Chd6 – Chromodomain-helicase-DNA-binding protein 6 in Rattus norvegicus [A0A8I6ARM3]

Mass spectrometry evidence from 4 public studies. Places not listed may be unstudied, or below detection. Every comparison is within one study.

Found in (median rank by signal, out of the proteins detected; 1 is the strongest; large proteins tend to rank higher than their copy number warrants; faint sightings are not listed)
INS-1E cells — rank 2000 of 10000 (1 study)
INS-1 832/13 cells — rank 2000 of 3200 (1 study)

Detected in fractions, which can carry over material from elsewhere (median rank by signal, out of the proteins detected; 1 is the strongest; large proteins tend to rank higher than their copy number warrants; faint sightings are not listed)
INS-1E cells, nucleus — rank 970 of 9300 (1 study)
INS-1E cells, membranes — rank 1100 of 9300 (1 study)

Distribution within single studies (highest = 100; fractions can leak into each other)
fractions of INS-1E cells: nucleus 100, membranes 61, whole 31, cytoplasm 6

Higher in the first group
bile acid diet (1% w/w, 10 days) vs control diet, in colonic epithelial cells isolated from male Wistar Munich rats: 1.3× (n=5)

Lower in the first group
thapsigargin 200 nM (16 h) vs untreated, in rat INS-1E insulinoma cells: 1.4× (n=2)
thapsigargin 200 nM (24 h) vs untreated, in rat INS-1E insulinoma cells: 1.5× (n=2)

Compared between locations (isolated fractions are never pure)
cytoplasm vs total lysate, in Rattus norvegicus INS-1E cells: 6.6× lower (n=3)
membrane fraction vs total lysate, in Rattus norvegicus INS-1E cells: 1.7× higher (n=3)
nucleus vs total lysate, in Rattus norvegicus INS-1E cells: 3.1× higher (n=3)